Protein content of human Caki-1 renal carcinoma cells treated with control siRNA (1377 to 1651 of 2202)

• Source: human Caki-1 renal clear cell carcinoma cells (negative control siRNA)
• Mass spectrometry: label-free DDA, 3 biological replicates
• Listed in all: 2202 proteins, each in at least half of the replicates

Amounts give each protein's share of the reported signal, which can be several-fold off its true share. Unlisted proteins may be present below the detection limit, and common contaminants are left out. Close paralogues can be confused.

| Gene | Accession | Protein | Abundance (ppm) |
| --- | --- | --- | --- |
| CTSA | P10619 | Lysosomal protective protein | 41 |
| ATP2A1 | O14983 | Sarcoplasmic/endoplasmic reticulum calcium ATPase 1 | 41 |
| LIMS1 | P48059 | LIM and senescent cell antigen-like-containing domain protein 1 | 41 |
| FSTL1 | Q12841 | Follistatin-related protein 1 | 41 |
| PSPH | C9JBI3 | Phosphoserine phosphatase | 41 |
| BLVRB | P30043 | Flavin reductase (NADPH) | 41 |
| SLIRP | Q9GZT3 | SRA stem-loop-interacting RNA-binding protein, mitochondrial | 40 |
| GBP1 | P32455 | Guanylate-binding protein 1 | 40 |
| RPS23 | P62266 | Small ribosomal subunit protein uS12 | 40 |
| SP100 | C9JBL0 | SP100 nuclear antigen | 40 |
| STT3B | Q8TCJ2 | Dolichyl-diphosphooligosaccharide--protein glycosyltransferase subunit STT3B | 40 |
| NUP160 | G3V198 | Nucleoporin 160 | 40 |
| RGPD4 | Q7Z3J3 | RanBP2-like and GRIP domain-containing protein 4 | 40 |
| SLC25A11 | I3L1P8 | Mitochondrial 2-oxoglutarate/malate carrier protein | 40 |
| LRRC40 | Q9H9A6 | Leucine-rich repeat-containing protein 40 | 40 |
| NDUFB10 | O96000 | NADH dehydrogenase [ubiquinone] 1 beta subcomplex subunit 10 | 40 |
| AHCYL2 | Q96HN2 | Adenosylhomocysteinase 3 | 40 |
| OGFOD1 | Q8N543 | Prolyl 3-hydroxylase OGFOD1 | 40 |
| DRAP1 | E9PQX9 | DR1 associated protein 1 | 40 |
| ALDH16A1 | Q8IZ83 | Aldehyde dehydrogenase family 16 member A1 | 40 |
| ISOC2 | Q96AB3 | Isochorismatase domain-containing protein 2 | 40 |
| SYNCRIP | A0A7I2YQN2 | Synaptotagmin binding cytoplasmic RNA interacting protein | 39 |
| LUC7L2 | Q9Y383 | Putative RNA-binding protein Luc7-like 2 | 39 |
| BAG2 | O95816 | BAG family molecular chaperone regulator 2 | 39 |
| DDX47 | Q9H0S4 | Probable ATP-dependent RNA helicase DDX47 | 39 |
| HMGB3 | E7ES08 | High mobility group box 3 | 39 |
| DKC1 | A0A8Q3SIS9 | Dyskerin pseudouridine synthase 1 | 39 |
| PFDN1 | E5RGS4 | Prefoldin subunit 1 | 39 |
| PPA2 | Q9H2U2 | Inorganic pyrophosphatase 2, mitochondrial | 39 |
| CCN1 | O00622 | CCN family member 1 | 39 |
| MYO1E | Q12965 | Unconventional myosin-Ie | 39 |
| AIP | A0A804HKK3 | Aryl hydrocarbon receptor interacting protein | 38 |
| PHF5A | Q7RTV0 | PHD finger-like domain-containing protein 5A | 38 |
| AGK | A0A3B3ITD0 | Acylglycerol kinase, mitochondrial | 38 |
| PBK | E5RFX4 | PDZ binding kinase | 38 |
| OGT | O15294 | UDP-N-acetylglucosamine--peptide N-acetylglucosaminyltransferase 110 kDa subunit | 38 |
| SLC25A1 | P53007 | Tricarboxylate transport protein, mitochondrial | 38 |
| ATP6V1C1 | P21283 | V-type proton ATPase subunit C 1 | 38 |
| XPO5 | Q9HAV4 | Exportin-5 | 38 |
| TIMM44 | M0QXU7 | Translocase of inner mitochondrial membrane 44 | 38 |
| INF2 | A0A6Q8PH25 | Inverted formin 2 | 37 |
| UBE2A | A0A8Q3SIL6 | Ubiquitin conjugating enzyme E2 A | 37 |
| A0A1W2PNV4 | A0A1W2PNV4 | Actin-related protein 2/3 complex subunit 1A | 37 |
| ARFGAP3 | Q9NP61 | ADP-ribosylation factor GTPase-activating protein 3 | 37 |
| PBDC1 | Q9BVG4 | Protein PBDC1 | 37 |
| ALDH7A1 | A0A1B0GW77 | aldehyde dehydrogenase (NAD(+)) | 37 |
| NUP98 | P52948 | Nuclear pore complex protein Nup98-Nup96 | 37 |
| COASY | Q13057 | Bifunctional coenzyme A synthase | 37 |
| GSPT1 | P15170 | Eukaryotic peptide chain release factor GTP-binding subunit ERF3A | 37 |
| DDX42 | Q86XP3 | ATP-dependent RNA helicase DDX42 | 37 |
| MCCC2 | A0A804HJ24 | methylcrotonoyl-CoA carboxylase | 37 |
| SEPTIN10 | E7EW69 | Septin | 37 |
| SPC24 | K7ESQ2 | Kinetochore protein Spc24 | 37 |
| MGLL | Q99685 | Monoglyceride lipase | 37 |
| MRPL1 | Q9BYD6 | Large ribosomal subunit protein uL1m | 37 |
| WDR18 | U3KQC1 | WD repeat-containing protein 18 | 37 |
| ADRM1 | Q16186 | Proteasomal ubiquitin receptor ADRM1 | 37 |
| PSMG2 | Q969U7 | Proteasome assembly chaperone 2 | 37 |
| GBE1 | Q04446 | 1,4-alpha-glucan-branching enzyme | 37 |
| YTHDF3 | Q7Z739 | YTH domain-containing family protein 3 | 36 |
| ALDH4A1 | P30038 | Delta-1-pyrroline-5-carboxylate dehydrogenase, mitochondrial | 36 |
| TIMM8A | O60220 | Mitochondrial import inner membrane translocase subunit Tim8 A | 36 |
| EDF1 | O60869 | Endothelial differentiation-related factor 1 | 36 |
| RPRD1B | Q9NQG5 | Regulation of nuclear pre-mRNA domain-containing protein 1B | 36 |
| ANLN | Q9NQW6 | Anillin | 36 |
| NUP54 | Q7Z3B4 | Nucleoporin p54 | 36 |
| CAPN7 | Q9Y6W3 | Calpain-7 | 36 |
| CFAP20 | Q9Y6A4 | Cilia- and flagella-associated protein 20 | 36 |
| COPS8 | E9PGT6 | COP9 signalosome subunit 8 | 36 |
| SMARCC1 | Q92922 | SWI/SNF complex subunit SMARCC1 | 36 |
| MPST | P25325 | 3-mercaptopyruvate sulfurtransferase | 36 |
| RRP9 | O43818 | U3 small nucleolar RNA-interacting protein 2 | 35 |
| MYL9 | P24844 | Myosin regulatory light polypeptide 9 | 35 |
| MOB1A | Q9H8S9 | MOB kinase activator 1A | 35 |
| AKR1B10 | O60218 | Aldo-keto reductase family 1 member B10 | 35 |
| GNAI1 | P63096 | Guanine nucleotide-binding protein G(i) subunit alpha-1 | 35 |
| DPH5 | Q9H2P9 | Diphthine methyl ester synthase | 35 |
| MAP4 | E7EVA0 | Microtubule-associated protein | 35 |
| MRE11 | P49959 | Double-strand break repair protein MRE11 | 35 |
| RO60 | P10155 | RNA-binding protein RO60 | 35 |
| BOLA2 | Q9H3K6 | BolA-like protein 2 | 35 |
| PSMB8 | X5D2R7 | Proteasome subunit beta | 35 |
| QSOX2 | Q6ZRP7 | Sulfhydryl oxidase 2 | 35 |
| NCBP1 | Q09161 | Nuclear cap-binding protein subunit 1 | 35 |
| EIF3M | Q7L2H7 | Eukaryotic translation initiation factor 3 subunit M | 35 |
| MAD2L1 | Q13257 | Mitotic spindle assembly checkpoint protein MAD2A | 35 |
| ATAD3A | Q9NVI7 | ATPase family AAA domain-containing protein 3A | 34 |
| FMR1 | A0A8I5KWH0 | Fragile X messenger ribonucleoprotein 1 | 34 |
| TWF2 | Q6IBS0 | Twinfilin-2 | 34 |
| RBM12 | Q9NTZ6 | RNA-binding protein 12 | 34 |
| PITRM1 | Q5JRX3 | Presequence protease, mitochondrial | 34 |
| H2BC14 | Q99879 | Histone H2B type 1-M | 34 |
| SEC24D | E9PC44 | SEC24 homolog D, COPII coat complex component | 34 |
| ARF5 | P84085 | ADP-ribosylation factor 5 | 34 |
| FAF1 | Q9UNN5 | FAS-associated factor 1 | 34 |
| PRDX2 | P32119 | Peroxiredoxin-2 | 34 |
| CKAP5 | Q14008 | Cytoskeleton-associated protein 5 | 34 |
| GYS1 | P13807 | Glycogen [starch] synthase, muscle | 34 |
| MRPS28 | Q9Y2Q9 | Small ribosomal subunit protein bS1m | 33 |
| UFL1 | O94874 | E3 UFM1-protein ligase 1 | 33 |
| KLC1 | G3V5R9 | Kinesin light chain | 33 |
| SEPTIN11 | D6RGI3 | Septin | 33 |
| TCOF1 | Q13428 | Treacle protein | 33 |
| ABHD11 | Q8NFV4 | sn-1-specific diacylglycerol lipase ABHD11 | 33 |
| DUSP3 | P51452 | Dual specificity protein phosphatase 3 | 33 |
| IDE | A0A3B3ISG5 | Insulin degrading enzyme | 33 |
| EPHA2 | P29317 | Ephrin type-A receptor 2 | 33 |
| H0YGG7 | H0YGG7 | ADP-ribosylation factor 1 | 33 |
| DNAJC11 | Q9NVH1 | DnaJ homolog subfamily C member 11 | 33 |
| DDI2 | Q5TDH0 | Protein DDI1 homolog 2 | 33 |
| TCERG1 | O14776 | Transcription elongation regulator 1 | 33 |
| PGRMC1 | O00264 | Membrane-associated progesterone receptor component 1 | 33 |
| EXOSC6 | Q5RKV6 | Exosome complex component MTR3 | 32 |
| MAN2A1 | Q16706 | Alpha-mannosidase 2 | 32 |
| AIMP2 | Q13155 | Aminoacyl tRNA synthase complex-interacting multifunctional protein 2 | 32 |
| LGALS3BP | Q08380 | Galectin-3-binding protein | 32 |
| CDC5L | Q99459 | Cell division cycle 5-like protein | 32 |
| SNX1 | Q13596 | Sorting nexin-1 | 32 |
| CIRBP | Q14011 | Cold-inducible RNA-binding protein | 32 |
| MOGS | Q13724 | Mannosyl-oligosaccharide glucosidase | 31 |
| DDAH1 | B4DYP1 | Dimethylarginine dimethylaminohydrolase 1 | 31 |
| PCBD1 | P61457 | Pterin-4-alpha-carbinolamine dehydratase | 31 |
| NRDC | O43847 | Nardilysin | 31 |
| RAI14 | Q9P0K7 | Ankycorbin | 31 |
| GNA14 | O95837 | Guanine nucleotide-binding protein subunit alpha-14 | 31 |
| ACACB | O00763 | Acetyl-CoA carboxylase 2 | 31 |
| APOBEC3B | B0QYD3 | Apolipoprotein B mRNA editing enzyme catalytic subunit 3B | 31 |
| TSR1 | Q2NL82 | Pre-rRNA-processing protein TSR1 homolog | 31 |
| NAA50 | C9J5D1 | N-alpha-acetyltransferase 50 | 31 |
| NAPG | Q99747 | Gamma-soluble NSF attachment protein | 31 |
| ZC3HAV1 | Q7Z2W4 | Zinc finger CCCH-type antiviral protein 1 | 31 |
| AK3 | Q9UIJ7 | GTP:AMP phosphotransferase AK3, mitochondrial | 31 |
| PRPF4 | O43172 | U4/U6 small nuclear ribonucleoprotein Prp4 | 31 |
| SP140L | H7BYP4 | SP140 nuclear body protein like | 31 |
| AP1M1 | K7EJL1 | AP-1 complex subunit mu-1 | 31 |
| CCDC47 | Q96A33 | PAT complex subunit CCDC47 | 31 |
| LAMB3 | Q13751 | Laminin subunit beta-3 | 31 |
| ENAH | Q8N8S7 | Protein enabled homolog | 30 |
| MRPS2 | Q9Y399 | Small ribosomal subunit protein uS2m | 30 |
| GOLT1B | Q9Y3E0 | Vesicle transport protein GOT1B | 30 |
| ITPA | Q9BY32 | Inosine triphosphate pyrophosphatase | 30 |
| ATXN2L | Q8WWM7 | Ataxin-2-like protein | 30 |
| LAMC2 | Q13753 | Laminin subunit gamma-2 | 30 |
| ARL8A | Q96BM9 | ADP-ribosylation factor-like protein 8A | 30 |
| NHERF1 | O14745 | Na(+)/H(+) exchange regulatory cofactor NHE-RF1 | 30 |
| CPD | O75976 | Carboxypeptidase D | 30 |
| UBAP2 | Q5T6F2 | Ubiquitin-associated protein 2 | 30 |
| ETHE1 | M0QXB5 | ETHE1 persulfide dioxygenase | 30 |
| CTBP1 | H0Y8U5 | C-terminal binding protein 1 | 30 |
| UCK2 | Q9BZX2 | Uridine-cytidine kinase 2 | 29 |
| TJP1 | A0A7I2V5U5 | Tight junction protein 1 | 29 |
| ATP6V1E1 | C9J8H1 | V-type proton ATPase subunit E 1 | 29 |
| KCMF1 | Q9P0J7 | E3 ubiquitin-protein ligase KCMF1 | 29 |
| NRBP1 | F8W6G1 | Nuclear receptor binding protein 1 | 29 |
| LARP1 | Q6PKG0 | La-related protein 1 | 29 |
| RAC1 | P63000 | Ras-related C3 botulinum toxin substrate 1 | 29 |
| RAD23A | P54725 | UV excision repair protein RAD23 homolog A | 29 |
| NUP88 | A0A8V8TQZ0 | Nucleoporin 88 | 29 |
| EIF3J | O75822 | Eukaryotic translation initiation factor 3 subunit J | 29 |
| SAP18 | O00422 | Histone deacetylase complex subunit SAP18 | 28 |
| CYFIP1 | A0A087WVZ5 | Cytoplasmic FMR1-interacting protein | 28 |
| HEXB | P07686 | Beta-hexosaminidase subunit beta | 28 |
| NAGK | H7C3G9 | N-acetyl-D-glucosamine kinase | 28 |
| MTCH2 | Q9Y6C9 | Mitochondrial carrier homolog 2 | 28 |
| TUBB2A | Q13885 | Tubulin beta-2A chain | 28 |
| PCYOX1 | Q9UHG3 | Prenylcysteine oxidase 1 | 28 |
| H0Y858 | H0Y858 | Toll-like receptor 9 | 28 |
| CTH | P32929 | Cystathionine gamma-lyase | 28 |
| KPNA4 | H7C4F6 | Importin subunit alpha | 28 |
| NDUFA10 | O95299 | NADH dehydrogenase [ubiquinone] 1 alpha subcomplex subunit 10, mitochondrial | 28 |
| AAAS | Q9NRG9 | Aladin | 28 |
| PDE12 | F6T1Q0 | Phosphodiesterase 12 | 28 |
| BCAP31 | P51572 | B-cell receptor-associated protein 31 | 28 |
| CPSF6 | F8WJN3 | Cleavage and polyadenylation specificity factor subunit 6 | 28 |
| CDH2 | P19022 | Cadherin-2 | 27 |
| WDR12 | Q9GZL7 | Ribosome biogenesis protein WDR12 | 27 |
| RAB6A | P20340 | Ras-related protein Rab-6A | 27 |
| H2AX | P16104 | Histone H2AX | 27 |
| SLC7A5 | Q01650 | Large neutral amino acids transporter small subunit 1 | 27 |
| SDSL | Q96GA7 | Serine dehydratase-like | 27 |
| ABHD14B | Q96IU4 | Putative protein-lysine deacylase ABHD14B | 27 |
| GSTK1 | Q9Y2Q3 | Glutathione S-transferase kappa 1 | 27 |
| TRIM25 | Q14258 | E3 ubiquitin/ISG15 ligase TRIM25 | 27 |
| TBL2 | Q9Y4P3 | Transducin beta-like protein 2 | 27 |
| GMFB | G3V4P8 | Glia maturation factor beta | 27 |
| MOV10 | Q9HCE1 | Helicase MOV-10 | 27 |
| NMT2 | O60551 | Glycylpeptide N-tetradecanoyltransferase 2 | 27 |
| H2BC3 | P33778 | Histone H2B type 1-B | 27 |
| H2BC26 | Q8N257 | Histone H2B type 3-B | 27 |
| KIF2C | Q99661 | Kinesin-like protein KIF2C | 27 |
| A0A2R8YFL4 | A0A2R8YFL4 | Tubulin-specific chaperone E | 27 |
| NUBP2 | Q9Y5Y2 | Cytosolic Fe-S cluster assembly factor NUBP2 | 26 |
| BIN1 | O00499 | Myc box-dependent-interacting protein 1 | 26 |
| SQSTM1 | Q13501 | Sequestosome-1 | 26 |
| AXL | P30530 | Tyrosine-protein kinase receptor UFO | 26 |
| PITPNA | Q00169 | Phosphatidylinositol transfer protein alpha isoform | 26 |
| UFC1 | Q9Y3C8 | Ubiquitin-fold modifier-conjugating enzyme 1 | 26 |
| NDUFA5 | A0A7I2V2W4 | NADH dehydrogenase [ubiquinone] 1 alpha subcomplex subunit 5 | 26 |
| ACAA1 | H7C131 | Acetyl-CoA acyltransferase 1 | 26 |
| ATP5MK | Q96IX5 | ATP synthase F(0) complex subunit k, mitochondrial | 26 |
| TRMT6 | Q9UJA5 | tRNA (adenine(58)-N(1))-methyltransferase non-catalytic subunit TRM6 | 26 |
| KIF11 | A0A7I2V3A9 | Kinesin-like protein | 26 |
| RPS6KA3 | P51812 | Ribosomal protein S6 kinase alpha-3 | 26 |
| ATP2B1 | P20020 | Plasma membrane calcium-transporting ATPase 1 | 26 |
| WDR36 | Q8NI36 | WD repeat-containing protein 36 | 26 |
| POLD1 | A0A2R8Y705 | DNA polymerase | 26 |
| MRPL23 | Q16540 | Large ribosomal subunit protein uL23m | 26 |
| ACBD3 | Q9H3P7 | Golgi resident protein GCP60 | 26 |
| SUCLG1 | P53597 | Succinate--CoA ligase [ADP/GDP-forming] subunit alpha, mitochondrial | 26 |
| NT5DC2 | Q9H857 | 5'-nucleotidase domain-containing protein 2 | 26 |
| SCRIB | A0A0G2JNZ2 | Protein scribble homolog | 26 |
| RAC3 | P60763 | Ras-related C3 botulinum toxin substrate 3 | 25 |
| SNAP29 | O95721 | Synaptosomal-associated protein 29 | 25 |
| UQCRB | P14927 | Cytochrome b-c1 complex subunit 7 | 25 |
| NQO2 | Q5TD07 | N-ribosyldihydronicotinamide:quinone reductase 2 | 25 |
| VTA1 | A0A087WY55 | Chromosome 6 open reading frame 55, isoform CRA_b | 25 |
| PTPN11 | A0A1W2PPU4 | protein-tyrosine-phosphatase | 25 |
| MRPS27 | A0A8Q3SHR4 | Mitochondrial ribosomal protein S27 | 25 |
| CDK5RAP3 | Q96JB5 | CDK5 regulatory subunit-associated protein 3 | 25 |
| MRPL4 | K7ES61 | Large ribosomal subunit protein uL4m | 25 |
| PTK2 | H0YB16 | Protein tyrosine kinase 2 | 25 |
| RPE | Q96AT9 | Ribulose-phosphate 3-epimerase | 25 |
| NUFIP2 | Q7Z417 | FMR1-interacting protein NUFIP2 | 25 |
| EXOSC2 | A3KFL5 | Exosome component 2 | 25 |
| MYO1A | Q9UBC5 | Unconventional myosin-Ia | 24 |
| ZPR1 | H7BZM7 | ZPR1 zinc finger | 24 |
| LPXN | O60711 | Leupaxin | 24 |
| MRPS22 | A0A7P0MKV3 | Mitochondrial ribosomal protein S22 | 24 |
| CBR3 | O75828 | Carbonyl reductase [NADPH] 3 | 24 |
| PAWR | Q96IZ0 | PRKC apoptosis WT1 regulator protein | 24 |
| TSN | Q15631 | Translin | 24 |
| PPID | Q08752 | Peptidyl-prolyl cis-trans isomerase D | 24 |
| CADM1 | X5DQS5 | Cell adhesion molecule 1 | 24 |
| HMGB2 | P26583 | High mobility group protein B2 | 24 |
| ZRANB2 | O95218 | Zinc finger Ran-binding domain-containing protein 2 | 24 |
| FAHD2A | Q96GK7 | Oxaloacetate tautomerase FAHD2A, mitochondrial | 24 |
| SPTB | P11277 | Spectrin beta chain, erythrocytic | 24 |
| AP2M1 | Q96CW1 | AP-2 complex subunit mu | 24 |
| ADPRS | Q9NX46 | ADP-ribosylhydrolase ARH3 | 24 |
| SNX2 | O60749 | Sorting nexin-2 | 24 |
| KPNA1 | P52294 | Importin subunit alpha-5 | 24 |
| COL6A3 | P12111 | Collagen alpha-3(VI) chain | 24 |
| LMCD1 | Q9NZU5 | LIM and cysteine-rich domains protein 1 | 24 |
| NDUFA8 | P51970 | NADH dehydrogenase [ubiquinone] 1 alpha subcomplex subunit 8 | 24 |
| TGFBI | Q15582 | Transforming growth factor-beta-induced protein ig-h3 | 24 |
| DAD1 | P61803 | Dolichyl-diphosphooligosaccharide--protein glycosyltransferase subunit DAD1 | 24 |
| PTGES2 | Q9H7Z7 | Prostaglandin E synthase 2 | 24 |
| NDUFA2 | O43678 | NADH dehydrogenase [ubiquinone] 1 alpha subcomplex subunit 2 | 24 |
| EXOSC9 | Q06265 | Exosome complex component RRP45 | 24 |
| S100A13 | Q99584 | Protein S100-A13 | 24 |
| MLEC | Q14165 | Malectin | 24 |
| HDAC2 | Q92769 | Histone deacetylase 2 | 24 |
| CBX5 | P45973 | Chromobox protein homolog 5 | 24 |
| RAP1GDS1 | P52306 | Rap1 GTPase-GDP dissociation stimulator 1 | 24 |
| REEP5 | Q00765 | Receptor expression-enhancing protein 5 | 23 |
| PPP3CB | P16298 | Serine/threonine-protein phosphatase 2B catalytic subunit beta isoform | 23 |
| DCK | D6RCP9 | Deoxycytidine kinase | 23 |
| KIF4A | O95239 | Chromosome-associated kinesin KIF4A | 23 |
| PRKAA1 | Q13131 | 5'-AMP-activated protein kinase catalytic subunit alpha-1 | 23 |
| NDUFV2 | E7EPT4 | NADH dehydrogenase [ubiquinone] flavoprotein 2, mitochondrial | 23 |
| SPCS3 | P61009 | Signal peptidase complex subunit 3 | 23 |
| NUP37 | Q8NFH4 | Nucleoporin Nup37 | 23 |
| EXOSC5 | Q9NQT4 | Exosome complex component RRP46 | 23 |
| IVD | A0A0S2Z4K7 | Isovaleryl-CoA dehydrogenase, mitochondrial | 23 |
| F8VP50 | F8VP50 | aldehyde dehydrogenase (NAD(+)) | 23 |
| ALDH2 | P05091 | Aldehyde dehydrogenase, mitochondrial | 23 |
| NUP107 | P57740 | Nuclear pore complex protein Nup107 | 23 |
| TXNDC12 | O95881 | Thioredoxin domain-containing protein 12 | 23 |
| PREP | P48147 | Prolyl endopeptidase | 23 |
| CHORDC1 | Q9UHD1 | Cysteine and histidine-rich domain-containing protein 1 | 23 |
| C12orf57 | Q99622 | Protein C10 | 23 |
| YKT6 | A0A7I2V3A1 | YKT6 v-SNARE homolog | 23 |
| PDXDC1 | Q6P996 | Pyridoxal-dependent decarboxylase domain-containing protein 1 | 23 |
| POMP | A0A8V8TLM3 | Proteasome maturation protein | 23 |
| SERPINB9 | P50453 | Serpin B9 | 23 |